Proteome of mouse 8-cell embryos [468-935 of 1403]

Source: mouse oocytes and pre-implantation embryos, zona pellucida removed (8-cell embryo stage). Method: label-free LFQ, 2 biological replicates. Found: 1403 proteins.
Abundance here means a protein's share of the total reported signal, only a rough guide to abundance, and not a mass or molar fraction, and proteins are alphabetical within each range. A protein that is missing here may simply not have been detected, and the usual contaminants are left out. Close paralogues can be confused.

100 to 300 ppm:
Aconitate hydratase, mitochondrial (Aco2); Alpha-actinin-1 (Actn1); Adenosine kinase (Adk); ADP-ribosylation factor 5 (Arf5); Actin-related protein 2/3 complex subunit 2 (Arpc2); Sodium/potassium-transporting ATPase subunit alpha-1 (Atp1a1); ATP synthase F(0) complex subunit e, mitochondrial (Atp5me); ATP synthase peripheral stalk subunit d, mitochondrial (Atp5pd); F-actin-capping protein subunit alpha-2 (Capza2); Carbonyl reductase [NADPH] 1 (Cbr1); Cyclin-dependent kinase 5 (Cdk5); Cysteine dioxygenase type 1 (Cdo1); Coiled-coil-helix-coiled-coil-helix domain-containing protein 2 (Chchd2); Choline dehydrogenase, mitochondrial (Chdh); Chloride intracellular channel protein 4 (Clic4); UMP-CMP kinase (Cmpk1); CCHC-type zinc finger nucleic acid binding protein (Cnbp); Coatomer subunit epsilon (Cope); Cullin-3 (Cul3); Cytochrome b5 type B (Cyb5b); Eukaryotic translation initiation factor 2 subunit 2 (Eif2s2); Eukaryotic translation initiation factor 3 subunit L (Eif3l); Eukaryotic translation initiation factor 4 gamma 1 (Eif4g1); Eukaryotic translation initiation factor 6 (Eif6); Persulfide dioxygenase ETHE1, mitochondrial (Ethe1); Protein FAM162A (Fam162a); Protein FAM3C (Fam3c); 2-amino-3-ketobutyrate coenzyme A ligase, mitochondrial (Gcat); GMP synthase [glutamine-hydrolyzing] (Gmps).
Glutathione peroxidase 1 (Gpx1); Glyoxylate reductase/hydroxypyruvate reductase (Grhpr); Heterogeneous nuclear ribonucleoprotein A/B (Hnrnpab); Heterogeneous nuclear ribonucleoprotein K (Hnrnpk); Heterogeneous nuclear ribonucleoprotein U (Hnrnpu); Hypoxia up-regulated protein 1 (Hyou1); Importin-7 (Ipo7); Importin-8 (Ipo8); Importin-9 (Ipo9); Intersectin-2 (Itsn2); KH homology domain-containing protein 1C (Khdc1c/Khdc1a); Lysosome-associated membrane glycoprotein 1 (Lamp1); Vesicular integral-membrane protein VIP36 (Lman2); Leucine-rich repeat-containing protein 59 (Lrrc59); U6 snRNA-associated Sm-like protein LSm2 (Lsm2); U6 snRNA-associated Sm-like protein LSm6 (Lsm6); Microtubule-associated protein RP/EB family member 2 (Mapre2); Methionine adenosyltransferase 2 subunit beta (Mat2b); NAD-dependent malic enzyme, mitochondrial (Me2); MMS19 nucleotide excision repair protein homolog (Mms19); S-methyl-5'-thioadenosine phosphorylase (Mtap); Cytochrome c oxidase subunit 2 (Mtco2); Myosin regulatory light chain 12B (Myl12b/Myl9); NAD kinase 2, mitochondrial (Nadk2); Nucleosome assembly protein 1-like 1 (Nap1l1); Neutral cholesterol ester hydrolase 1 (Nceh1); Puromycin-sensitive aminopeptidase (Npepps); Dynamin-like GTPase OPA1, mitochondrial (Opa1); Pantothenate kinase 2, mitochondrial (Pank2).
Pyruvate dehydrogenase E1 component subunit alpha, somatic form, mitochondrial (Pdha1); Profilin-2 (Pfn2); 6-phosphogluconate dehydrogenase, decarboxylating (Pgd); 6-phosphogluconolactonase (Pgls); 14 kDa phosphohistidine phosphatase (Phpt1); DNA-directed RNA polymerase II subunit RPB4 (Polr2d); Protein phosphatase 1 regulatory subunit 7 (Ppp1r7); Proteasome subunit alpha type-5 (Psma5); Proteasome subunit beta type-1 (Psmb1); Proteasome subunit beta type-3 (Psmb3); 26S proteasome regulatory subunit 7 (Psmc2); Ras-related protein Rap-1b (Rap1b); Histone-binding protein RBBP7 (Rbbp7); Receptor expression-enhancing protein 5 (Reep5); 2-iminobutanoate/2-iminopropanoate deaminase (Rida); Large ribosomal subunit protein eL14 (Rpl14); Large ribosomal subunit protein eL27 (Rpl27); Small ribosomal subunit protein eS10 (Rps10); Small ribosomal subunit protein eS1 (Rps3a); Sterol carrier protein 2 (Scp2); Protein transport protein Sec31A (Sec31a); SH3 domain-binding glutamic acid-rich-like protein 3 (Sh3bgrl3); Spermidine synthase (Srm); Striatin (Strn); Synaptophysin-like protein 1 (Sypl1); Transcription factor A, mitochondrial (Tfam); Transferrin receptor protein 1 (Tfrc); Mitochondrial import inner membrane translocase subunit TIM44 (Timm44); Transportin-1 (Tnpo1).
Tripeptidyl-peptidase 2 (Tpp2); Tubulin--tyrosine ligase-like protein 12 (Ttll12); Tubulin alpha-1A chain (Tuba1a); Tubulin alpha-1B chain (Tuba1b); Thioredoxin-like protein 1 (Txnl1); Ubiquitin-conjugating enzyme E2 variant 1 (Ube2v1); Ubiquitin carboxyl-terminal hydrolase 7 (Usp7); Synaptic vesicle membrane protein VAT-1 homolog (Vat1); Prefoldin subunit 3 (Vbp1); Vacuolar ATPase assembly protein VMA22 (Vma22); Vacuolar protein sorting-associated protein 35 (Vps35); WD repeat-containing protein 82 (Wdr82); Zona pellucida sperm-binding protein 3 (Zp3).

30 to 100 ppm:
Alanine--tRNA ligase, cytoplasmic (Aars1); ATP-binding cassette sub-family F member 1 (Abcf1); 3-ketoacyl-CoA thiolase A, peroxisomal (Acaa1a); Golgi resident protein GCP60 (Acbd3); ATP-citrate synthase (Acly); Cytoplasmic aconitate hydratase (Aco1); Cytosolic acyl coenzyme A thioester hydrolase (Acot7); Acyl-coenzyme A thioesterase 8 (Acot8); Long-chain-fatty-acid--CoA ligase 4 (Acsl4); Alpha-centractin (Actr1a/Actr1b); Actin-related protein 2 (Actr2); ADP-dependent glucokinase (Adpgk); Afadin (Afdn); Aminoacyl tRNA synthase complex-interacting multifunctional protein 1 (Aimp1); AH receptor-interacting protein (Aip).
Aldose reductase-related protein 2 (Akr1b8); Delta-aminolevulinic acid dehydratase (Alad); Methylmalonate-semialdehyde/malonate-semialdehyde dehydrogenase [acylating], mitochondrial (Aldh6a1); Acidic leucine-rich nuclear phosphoprotein 32 family member A (Anp32a); Acidic leucine-rich nuclear phosphoprotein 32 family member B (Anp32b); AP-1 complex subunit gamma-1 (Ap1g1); AP-1 complex subunit mu-1 (Ap1m1); AP-1 complex subunit mu-2 (Ap1m2); AP-2 complex subunit alpha-2 (Ap2a2); AP-2 complex subunit beta (Ap2b1); Adenine phosphoribosyltransferase (Aprt); Rho GTPase-activating protein 1 (Arhgap1); E3 ubiquitin-protein ligase ARIH1 (Arih1); ADP-ribosylation factor-like protein 1 (Arl1); ADP-ribosylation factor-like protein 2 (Arl2).
ADP-ribosylation factor-like protein 3 (Arl3); Armadillo repeat-containing protein 1 (Armc1); Armadillo repeat-containing protein 10 (Armc10); Actin-related protein 2/3 complex subunit 1B (Arpc1b); Actin-related protein 2/3 complex subunit 3 (Arpc3); Actin-related protein 2/3 complex subunit 5-like protein (Arpc5l); Tether containing UBX domain for GLUT4 (Aspscr1); Outer mitochondrial transmembrane helix translocase (Atad1); Bifunctional purine biosynthesis protein ATIC (Atic); Atlastin-2 (Atl2); Atlastin-3 (Atl3); Calcium-transporting ATPase type 2C member 1 (Atp2c1); ATP synthase F(1) complex subunit delta, mitochondrial (Atp5f1d); Renin receptor (Atp6ap2); V-type proton ATPase subunit d 1 (Atp6v0d1).
V-type proton ATPase subunit C 1 (Atp6v1c1); V-type proton ATPase subunit E 1 (Atp6v1e1); V-type proton ATPase subunit H (Atp6v1h); eIF5-mimic protein 2 (Bzw1); Calcium-binding protein 39 (Cab39); Calcium-binding protein 39-like (Cab39l); Calcium/calmodulin-dependent protein kinase type II subunit gamma (Camk2g); F-actin-capping protein subunit alpha-1 (Capza1); F-actin-capping protein subunit beta (Capzb); CD9 antigen (Cd9); Hsp90 co-chaperone Cdc37 (Cdc37); Cell division control protein 42 homolog (Cdc42); Protein CDV3 (Cdv3); Cingulin (Cgn); MICOS complex subunit Mic25 (Chchd6).
Cysteine and histidine-rich domain-containing protein 1 (Chordc1); Probable cytosolic iron-sulfur protein assembly protein CIAO1 (Ciao1); Cytosolic iron-sulfur assembly component 2B (Ciao2b); Mitochondrial disaggregase (Clpb); Clathrin light chain A (Clta); Clathrin light chain B (Cltb); Citramalyl-CoA lyase, mitochondrial (Clybl); CCR4-NOT transcription complex subunit 1 (Cnot1); Coatomer subunit gamma-2 (Copg2); Cytochrome c oxidase subunit 5B, mitochondrial (Cox5b); Cytochrome c oxidase subunit 6B1 (Cox6b1); Cytochrome c oxidase subunit 6C (Cox6c); Cellular retinoic acid-binding protein 2 (Crabp2); Adapter molecule crk (Crk); Casein kinase II subunit alpha (Csnk2a1).
Cysteine and glycine-rich protein 1 (Csrp1); CTP synthase 2 (Ctps2); Cytochrome c1, heme protein, mitochondrial (Cyc1); CXXC motif containing zinc binding protein (Czib); Dolichyl-diphosphooligosaccharide--protein glycosyltransferase subunit DAD1 (Dad1); mRNA-decapping enzyme 1A (Dcp1a); DCN1-like protein 1 (Dcun1d1); Protein DDI1 homolog 2 (Ddi2); ATP-dependent RNA helicase DDX1 (Ddx1); ATP-dependent RNA helicase DDX39A (Ddx39a); Probable ATP-dependent RNA helicase DDX5 (Ddx5); Probable ATP-dependent RNA helicase DDX6 (Ddx6); ATP-dependent RNA helicase A (Dhx9); DnaJ homolog subfamily A member 3, mitochondrial (Dnaja3); DnaJ homolog subfamily B member 4 (Dnajb4).
Developmental pluripotency-associated protein 3 (Dppa3); Probable E3 ubiquitin-protein ligase DTX2 (Dtx2); Cytoplasmic dynein 1 light intermediate chain 1 (Dync1li1); Enoyl-CoA delta isomerase 1, mitochondrial (Eci1); Elongation factor 1-beta (Eef1b); Eukaryotic elongation factor 2 kinase (Eef2k); EH domain-containing protein 4 (Ehd4); Eukaryotic translation initiation factor 1A, X-chromosomal (Eif1ax/Eif1a); Eukaryotic translation initiation factor 3 subunit A (Eif3a); Eukaryotic translation initiation factor 3 subunit B (Eif3b); Eukaryotic translation initiation factor 3 subunit C (Eif3c); Eukaryotic translation initiation factor 3 subunit I (Eif3i); Eukaryotic translation initiation factor 3 subunit J-A (Eif3j1/Eif3j2); Eukaryotic initiation factor 4A-III (Eif4a3); Eukaryotic translation initiation factor 4E (Eif4e).
Eukaryotic translation initiation factor 4H (Eif4h); Eukaryotic translation initiation factor 5 (Eif5); ELMO domain-containing protein 2 (Elmod2); Endoplasmic reticulum resident protein 29 (Erp29); S-formylglutathione hydrolase (Esd); Extended synaptotagmin-1 (Esyt1); Eukaryotic peptide chain release factor subunit 1 (Etf1); Electron transfer flavoprotein subunit alpha, mitochondrial (Etfa); Fatty-acid amide hydrolase 1 (Faah); Fructose-1,6-bisphosphatase isozyme 2 (Fbp2); Mitochondrial fission 1 protein (Fis1); Peptidyl-prolyl cis-trans isomerase FKBP1A (Fkbp1a); Peptidyl-prolyl cis-trans isomerase FKBP2 (Fkbp2); Fibronectin type III and SPRY domain-containing protein 1 (Fsd1); RNA-binding protein FXR1 (Fxr1).
Ras GTPase-activating protein-binding protein 2 (G3bp2); Neutral alpha-glucosidase AB (Ganab); Glutamate--cysteine ligase regulatory subunit (Gclm); Glutamine--fructose-6-phosphate aminotransferase [isomerizing] 1 (Gfpt1); Glycerol kinase (Gk); Lactoylglutathione lyase (Glo1); Glutamate dehydrogenase 1, mitochondrial (Glud1); Glutamine synthetase (Glul); Guanine nucleotide-binding protein G(i) subunit alpha-3 (Gnai3); Guanine nucleotide-binding protein G(I)/G(S)/G(T) subunit beta-1 (Gnb1); Phospholipid hydroperoxide glutathione peroxidase GPX4 (Gpx4); Eukaryotic peptide chain release factor GTP-binding subunit ERF3A (Gspt1); Glutathione reductase, mitochondrial (Gsr); Hydroxyacyl-coenzyme A dehydrogenase, mitochondrial (Hadh); Histidine--tRNA ligase, cytoplasmic (Hars1).
Histone acetyltransferase type B catalytic subunit (Hat1); 3-hydroxyisobutyrate dehydrogenase, mitochondrial (Hibadh); High mobility group protein B2 (Hmgb2); Heterogeneous nuclear ribonucleoproteins C1/C2 (Hnrnpc); Heterogeneous nuclear ribonucleoprotein D0 (Hnrnpd); Heterogeneous nuclear ribonucleoprotein F (Hnrnpf); Protein Hook homolog 1 (Hook1); Hippocalcin-like protein 1 (Hpcal1); Iron-sulfur cluster co-chaperone protein HscB (Hscb); Serine protease HTRA2, mitochondrial (Htra2); Isoleucine--tRNA ligase, mitochondrial (Iars2); Isocitrate dehydrogenase [NAD] subunit gamma 1, mitochondrial (Idh3g); Antiviral innate immune response effector IFIT1 (Ifit1); Immunoglobulin-binding protein 1 (Igbp1); Ras GTPase-activating-like protein IQGAP1 (Iqgap1).
IST1 homolog (Ist1); Isovaleryl-CoA dehydrogenase, mitochondrial (Ivd); Jupiter microtubule associated homolog 2 (Jpt2); Lysine--tRNA ligase (Kars1); Lysine-specific demethylase 2B (Kdm2b); Kinesin-like protein KIF23 (Kif23); Kinetochore-associated protein 1 (Kntc1); Importin subunit alpha-7 (Kpna6); Kinectin (Ktn1); Ragulator complex protein LAMTOR1 (Lamtor1); Ragulator complex protein LAMTOR2 (Lamtor2); Ragulator complex protein LAMTOR3 (Lamtor3); Glutathione S-transferase LANCL1 (Lancl1); Leucine--tRNA ligase, cytoplasmic (Lars1); Mitochondrial proton/calcium exchanger protein (Letm1).
Phospholysine phosphohistidine inorganic pyrophosphate phosphatase (Lhpp); Phosphatidate phosphatase LPIN2 (Lpin2); U6 snRNA-associated Sm-like protein LSm1 (Lsm1); U6 snRNA-associated Sm-like protein LSm3 (Lsm3); U6 snRNA-associated Sm-like protein LSm5 (Lsm5); U6 snRNA-associated Sm-like protein LSm7 (Lsm7); Acyl-protein thioesterase 1 (Lypla1); Lysophospholipase-like protein 1 (Lyplal1); Mitotic spindle assembly checkpoint protein MAD2A (Mad2l1); Protein mago nashi homolog (Magoh/Magohb); Mesencephalic astrocyte-derived neurotrophic factor (Manf); Dual specificity mitogen-activated protein kinase kinase 1 (Map2k1); Dual specificity mitogen-activated protein kinase kinase 4 (Map2k4); Mitogen-activated protein kinase 1 (Mapk1); Microtubule-associated protein RP/EB family member 1 (Mapre1).
S-adenosylmethionine synthase isoform type-2 (Mat2a); DNA replication licensing factor MCM2 (Mcm2); DNA replication licensing factor MCM3 (Mcm3); Methionine aminopeptidase 2 (Metap2); Calcium uptake protein 1, mitochondrial (Micu1); Calcium uptake protein 2, mitochondrial (Micu2); Malectin (Mlec); Monofunctional C1-tetrahydrofolate synthase, mitochondrial (Mthfd1l); Metaxin-2 (Mtx2); Unconventional myosin-XVIIIa (Myo18a); Unconventional myosin-VI (Myo6); Alpha-soluble NSF attachment protein (Napa); Asparagine--tRNA ligase, cytoplasmic (Nars1); Nicastrin (Ncstn); NADH dehydrogenase [ubiquinone] 1 alpha subcomplex subunit 13 (Ndufa13).
NADH dehydrogenase [ubiquinone] 1 beta subcomplex subunit 5, mitochondrial (Ndufb5); NADH-ubiquinone oxidoreductase 75 kDa subunit, mitochondrial (Ndufs1); NADH dehydrogenase [ubiquinone] iron-sulfur protein 3, mitochondrial (Ndufs3); NADH dehydrogenase [ubiquinone] flavoprotein 2, mitochondrial (Ndufv2); Cysteine desulfurase (Nfs1); Neurolysin, mitochondrial (Nln); Non-POU domain-containing octamer-binding protein (Nono); Nardilysin (Nrdc); NEDD8 ultimate buster 1 (Nub1); Nucleobindin-1 (Nucb1); Nuclear pore complex protein Nup93 (Nup93); Obg-like ATPase 1 (Ola1); Oocyte-secreted protein 1 (Oosp1); Oxysterol-binding protein-related protein 8 (Osbpl8); Osteoclast-stimulating factor 1 (Ostf1).
Bifunctional phosphoribosylaminoimidazole carboxylase/phosphoribosylaminoimidazole succinocarboxamide synthetase (Paics); Polyadenylate-binding protein-interacting protein 1 (Paip1); Mitochondrial import inner membrane translocase subunit TIM16 (Pam16); Presenilin-associated rhomboid-like protein, mitochondrial (Parl); Protein PBDC1 (Pbdc1); Pterin-4-alpha-carbinolamine dehydratase (Pcbd1); Poly(rC)-binding protein 2 (Pcbp2); Propionyl-CoA carboxylase alpha chain, mitochondrial (Pcca); Propionyl-CoA carboxylase beta chain, mitochondrial (Pccb); Protein-L-isoaspartate(D-aspartate) O-methyltransferase (Pcmt1); Pyridoxal-dependent decarboxylase domain-containing protein 1 (Pdxdc1); Chronophin (Pdxp); Peroxisomal membrane protein 11B (Pex11b); Prefoldin subunit 5 (Pfdn5); Prefoldin subunit 6 (Pfdn6).
ATP-dependent 6-phosphofructokinase, liver type (Pfkl); Serine/threonine-protein phosphatase PGAM5, mitochondrial (Pgam5); Phosphoglucomutase-1 (Pgm1); Glucose 1,6-bisphosphate synthase (Pgm2l1); Glycerol-3-phosphate phosphatase (Pgp); Membrane-associated progesterone receptor component 2 (Pgrmc2); D-3-phosphoglycerate dehydrogenase (Phgdh); GPI-anchor transamidase component PIGS (Pigs); Phosphatidylinositol 3-kinase regulatory subunit alpha (Pik3r1); Peptidyl-prolyl cis-trans isomerase NIMA-interacting 1 (Pin1); Phosphatidylserine decarboxylase proenzyme, mitochondrial (Pisd); Phospholipase D1 (Pld1); Perilipin-3 (Plin3); Peptidyl-prolyl cis-trans isomerase D (Ppid); Protein phosphatase methylesterase 1 (Ppme1).
Serine/threonine-protein phosphatase PP1-gamma catalytic subunit (Ppp1cc); Serine/threonine-protein phosphatase 2A catalytic subunit alpha isoform (Ppp2ca); Serine/threonine-protein phosphatase 5 (Ppp5c); Peroxiredoxin-6 (Prdx6); Ribose-phosphate pyrophosphokinase 1 (Prps1); Peroxiredoxin-like 2A (Prxl2a); Proteasome subunit alpha type-1 (Psma1); Proteasome subunit alpha type-2 (Psma2); Proteasome subunit beta type-2 (Psmb2); Proteasome subunit beta type-4 (Psmb4); 26S proteasome regulatory subunit 4 (Psmc1); 26S proteasome regulatory subunit 6B (Psmc4); 26S proteasome regulatory subunit 8 (Psmc5); 26S proteasome regulatory subunit 10B (Psmc6); 26S proteasome non-ATPase regulatory subunit 1 (Psmd1).
26S proteasome non-ATPase regulatory subunit 12 (Psmd12); 26S proteasome non-ATPase regulatory subunit 13 (Psmd13); 26S proteasome non-ATPase regulatory subunit 6 (Psmd6); 26S proteasome non-ATPase regulatory subunit 7 (Psmd7); Proteasome inhibitor PI31 subunit (Psmf1); Polypyrimidine tract-binding protein 1 (Ptbp1); Prostaglandin reductase 1 (Ptgr1); Tyrosine-protein phosphatase non-receptor type 11 (Ptpn11); Ras-related protein Rab-10 (Rab10); Ras-related protein Rab-18 (Rab18); Ras-related protein Rab-22A (Rab22a); Ras-related protein Rab-3A (Rab3a); Ras-related protein Rab-5A (Rab5a); Geranylgeranyl transferase type-2 subunit alpha (Rabggta); Rap1 GTPase-GDP dissociation stimulator 1 (Rap1gds1).
RAB11-binding protein RELCH (Relch); Riboflavin kinase (Rfk); Regulator of microtubule dynamics protein 1 (Rmdn1); Regulator of microtubule dynamics protein 3 (Rmdn3); Replication protein A 70 kDa DNA-binding subunit (Rpa1); Large ribosomal subunit protein eL13 (Rpl13); Large ribosomal subunit protein eL20 (Rpl18a); Large ribosomal subunit protein uL23 (Rpl23a); Large ribosomal subunit protein eL24 (Rpl24); Large ribosomal subunit protein uL24 (Rpl26); Large ribosomal subunit protein uL3 (Rpl3); Large ribosomal subunit protein eL31 (Rpl31); Large ribosomal subunit protein eL34 (Rpl34); Large ribosomal subunit protein eL33 (Rpl35a); Large ribosomal subunit protein eL38 (Rpl38).
Large ribosomal subunit protein uL18 (Rpl5); Large ribosomal subunit protein eL6 (Rpl6); Large ribosomal subunit protein uL6 (Rpl9); Small ribosomal subunit protein uS11 (Rps14); Small ribosomal subunit protein eS17 (Rps17); Small ribosomal subunit protein eS21 (Rps21); Small ribosomal subunit protein uS12 (Rps23); Small ribosomal subunit protein eS26 (Rps26); Small ribosomal subunit protein eS28 (Rps28); Small ribosomal subunit protein uS7 (Rps5); Small ribosomal subunit protein uS4 (Rps9); Ras-related GTP-binding protein A (Rraga); Ras-related GTP-binding protein C (Rragc/Rragd); Ribonucleoside-diphosphate reductase subunit M2 B (Rrm2b); RNA-splicing ligase RtcB homolog (Rtcb).
RNA transcription, translation and transport factor protein (RTRAF); RuvB-like 1 (Ruvbl1); RuvB-like 2 (Ruvbl2); Phosphatidylinositol-3-phosphatase SAC1 (Sacm1l); SUMO-activating enzyme subunit 1 (Sae1); Sorting and assembly machinery component 50 homolog (Samm50); Serine--tRNA ligase, cytoplasmic (Sars1); Spliceosome associated factor 3, U4/U6 recycling protein (Sart3); Sec1 family domain-containing protein 1 (Scfd1); Succinate dehydrogenase [ubiquinone] iron-sulfur subunit, mitochondrial (Sdhb); Protein SEC13 homolog (Sec13); Protein transport protein Sec61 subunit beta (Sec61b); Septin-2 (Septin2); SERPINE1 mRNA-binding protein 1 (Serbp1); Protein SET (Set).
Solute carrier family 12 member 9 (Slc12a9); Tricarboxylate transport protein, mitochondrial (Slc25a1); Mitochondrial dicarboxylate carrier (Slc25a10); Solute carrier family 25 member 35 (Slc25a35); Choline transporter-like protein 2 (Slc44a2); Spermine synthase (Sms); Small nuclear ribonucleoprotein Sm D2 (Snrpd2); NHP2-like protein 1 (Snu13); Sorting nexin-3 (Snx3); Sorting nexin-9 (Snx9); Superoxide dismutase [Mn], mitochondrial (Sod2); Spectrin alpha chain, non-erythrocytic 1 (Sptan1); Serine/arginine-rich splicing factor 3 (Srsf3); FACT complex subunit SSRP1 (Ssrp1); Signal transducer and activator of transcription 3 (Stat3).
Stathmin (Stmn1); Stomatin (Stom); Serine-threonine kinase receptor-associated protein (Strap); Syntaxin-12 (Stx12); Syntaxin-5 (Stx5); Succinate--CoA ligase [ADP-forming] subunit beta, mitochondrial (Sucla2); FACT complex subunit SPT16 (Supt16h); Surfeit locus protein 4 (Surf4); Heterogeneous nuclear ribonucleoprotein Q (Syncrip); TAR DNA-binding protein 43 (Tardbp); Tubulin-specific chaperone D (Tbcd); Protein TCL1B1 (Tcl1b1); Protein TCL1B2 (Tcl1b2); Mitochondrial import inner membrane translocase subunit Tim9 (Timm9); Toll-like receptor 13 (Tlr13).
Transmembrane 9 superfamily member 2 (Tm9sf2); Tumor protein D54 (Tpd52l2); Heat shock protein 75 kDa, mitochondrial (Trap1); Translin (Tsn); Thioredoxin domain-containing protein 17 (Txndc17); SUMO-activating enzyme subunit 2 (Uba2); SUMO-conjugating enzyme UBC9 (Ube2i); Ubiquitin-conjugating enzyme E2 L3 (Ube2l3); Ubiquitin-conjugating enzyme E2 S (Ube2s); Ubiquitin domain-containing protein UBFD1 (Ubfd1); Cytochrome b-c1 complex subunit 7 (Uqcrb); Ubiquitin carboxyl-terminal hydrolase 14 (Usp14); Ubiquitin carboxyl-terminal hydrolase 28 (Usp28); Protein VAC14 homolog (Vac14); Vinculin (Vcl).
Vacuolar ATPase assembly protein VMA12 (Vma12); Vacuolar ATPase assembly integral membrane protein Vma21 (Vma21); Vacuolar protein sorting-associated protein 26A (Vps26a); Vacuolar protein sorting-associated protein 29 (Vps29); Vacuolar protein sorting-associated protein VTA1 homolog (Vta1); Tryptophan--tRNA ligase, cytoplasmic (Wars1); WD repeat-containing protein 5 (Wdr5); Centromere/kinetochore protein zw10 homolog (Zw10).